# CFHR5 (Complement factor H-related protein 5) in Homo sapiens

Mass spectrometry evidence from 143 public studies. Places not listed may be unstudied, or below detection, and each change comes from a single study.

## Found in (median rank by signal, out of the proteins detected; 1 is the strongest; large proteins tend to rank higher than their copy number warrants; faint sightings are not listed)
  glomerulus; no. 110 of 1900 (3 studies, 74 to 450)
  aortic valve; no. 250 of 3800 (1 study)
  follicular fluid; no. 140 of 980 (1 study)
  NP/inner annulus fibrosus; no. 240 of 990 (1 study)
  outer annulus fibrosus; no. 340 of 1500 (1 study)
  glomeruli; no. 590 of 3800 (2 studies, 58 to 1100)
  intervertebral disc; no. 370 of 1400 (1 study)
  drain fluid; no. 400 of 1500 (1 study)
  femoral artery; no. 660 of 3600 (1 study)
  blood plasma; no. 220 of 390 (31 studies, middle half 190 to 240)
  blood serum; no. 230 of 400 (14 studies, middle half 190 to 240)
  surgical drain fluid; no. 500 of 1700 (1 study)
  carotid atherosclerotic plaque; no. 840 of 4400 (1 study)
  intervertebral disc (Homo sapiens with Mycobacterium tuberculosis); no. 490 of 1400 (1 study)
  pleura; no. 1100 of 5500 (1 study)
  testis; no. 680 of 2000 (1 study)
  lymph node perfusate; no. 600 of 1500 (1 study)
  thoracic aorta; no. 1500 of 6800 (1 study)
  ovary; no. 940 of 2300 (1 study)
  myocardium; no. 1700 of 6000 (1 study)
  carotid artery; no. 1000 of 2200 (1 study)
  anus; no. 1100 of 2600 (1 study)
  adrenal gland; no. 1300 of 3600 (1 study)
  tonsil; no. 1100 of 2200 (1 study)
  skin; no. 1400 of 3700 (5 studies, 380 to 3100)
  melanoma; no. 1600 of 4800 (1 study)
  liver metastasis; no. 2000 of 7000 (1 study)
  thyroid; no. 1200 of 2200 (1 study)
  kidney cortex; no. 2000 of 6200 (1 study)
  sonicate fluid; no. 1400 of 2700 (1 study)
  left atrial appendage; no. 1400 of 2200 (1 study)
  right atrial appendage; no. 1900 of 3900 (1 study)
  appendix; no. 1300 of 2000 (1 study)
  ovarian tumor; no. 3000 of 8900 (1 study)
  synovial membrane; no. 2700 of 7000 (1 study)
  kidney; no. 2000 of 3700 (4 studies, 1100 to 3800)
  nasal mucosa; no. 2200 of 4000 (1 study)
  cartilage chondrocytes; no. 2000 of 3100 (1 study)
  kidney tubulointerstitium; no. 3000 of 6800 (1 study)
  breast; no. 3200 of 7300 (1 study)
  liver; no. 2700 of 4900 (11 studies, middle half 2300 to 3000)
  right atrium; no. 2800 of 5200 (1 study)
  lung; no. 3200 of 5800 (3 studies, 1800 to 4000)
  pancreatic tumor; no. 3800 of 8200 (2 studies, 2400 to 5200)
  anterior lens capsule; no. 3200 of 5500 (1 study)
  lung tumor; no. 3500 of 5900 (2 studies, 2700 to 4300)
  heart left ventricle; no. 3900 of 6800 (2 studies, 3300 to 4500)
  metastatic pancreatic ductal adenocarcinoma tumor; no. 4000 of 7000 (1 study)
  colorectal tumor; no. 4900 of 10000 (1 study)
  interventricular septum; no. 3800 of 5400 (1 study)
  head and neck squamous cell carcinoma tumor; no. 5800 of 9200 (1 study)

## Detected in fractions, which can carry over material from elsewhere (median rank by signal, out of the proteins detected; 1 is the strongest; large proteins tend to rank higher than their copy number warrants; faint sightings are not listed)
  aorta, heparin cation exchange peak; no. 170 of 1900 (1 study)
  blood plasma, depleted of abundant proteins (Homo sapiens with Salmonella enterica); no. 74 of 350 (1 study)
  hemodialysis filter membrane eluate, eluate; no. 140 of 1000 (1 study)
  aortic valve, core matrisome extract; no. 130 of 740 (1 study)
  blood serum, depleted of abundant proteins; no. 150 of 870 (5 studies, 130 to 250)
  blood plasma, depleted of abundant proteins; no. 150 of 760 (19 studies, middle half 96 to 180)

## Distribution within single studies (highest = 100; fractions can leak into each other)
  fractions of blood plasma: depleted of abundant proteins 100, whole 50, extracellular vesicles 29

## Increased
  term vs second trimester gestation — extracellular vesicles isolated from human amniotic fluid — 2.4-fold (n=6)
  12 months of age vs 3 months of age — serum from infants in a mother-infant cohort — 3.7-fold (n=22)
  active pulmonary tuberculosis vs healthy controls — blood serum from people — 2-fold (n=10)
  ventilator-associated pneumonia vs healthy controls — serum from human adults — 2.8-fold (n=4)
  subarachnoid hemorrhage vs control — cerebrospinal fluid from human patients — 2.2-fold (n=4)
  de novo membranous nephropathy vs control — laser-microdissected glomeruli from formalin-fixed kidney tissue of people — 11-fold (n=4)
  membranous nephropathy vs time-zero transplant control — laser-microdissected glomeruli from formalin-fixed kidney biopsies of adults — 4.4-fold (n=3)
  ATTR amyloidosis vs AL amyloidosis — formalin-fixed paraffin-embedded endomyocardial biopsies from human heart — 1.7-fold (n=28)
  iPSC 201B7 vs parental dermal fibroblasts — human induced pluripotent stem cells 201B7 vs human dermal fibroblasts HDF1388 in culture — quantified only in iPSC (n=3)
  hepatocellular carcinoma tumor vs adjacent non-tumor tissue — liver tissue from patients with hepatocellular carcinoma — 1.8-fold (n=124)
  2 days after wounding vs 1 day after wounding — full-thickness skin biopsies from leg wounds of healthy older adults — 1.4-fold (n=14)
  reconditioning with whole blood vs decellularized — tissue-engineered human veins — 6.4-fold (n=15)

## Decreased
  second vs first blood sample during COVID-19 hospitalization — serum of adults hospitalized with severe COVID-19 — 2-fold (n=27)
  third vs first blood sample during COVID-19 hospitalization — serum of adults hospitalized with severe COVID-19 — 2.1-fold (n=23)
  4 months after COVID-19 vs acute phase — serum from human adults depleted of abundant proteins — 1.7-fold (n=16)
  severe alcohol-related hepatitis vs healthy liver — RIPA-soluble protein fraction of human liver tissue — 1.6-fold (n=11)

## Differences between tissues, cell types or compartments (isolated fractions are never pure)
  heparin cation exchange peak vs protein extract — guanidine-HCl extracts of thoracic aortic aneurysm tissue from patients — 35-fold higher (n=4)
  subacromial bursa vs supraspinatus tendon — Homo sapiens — 2.7-fold lower (n=7)
  synovial fluid vs blood plasma — Homo sapiens — 2.9-fold lower (n=9)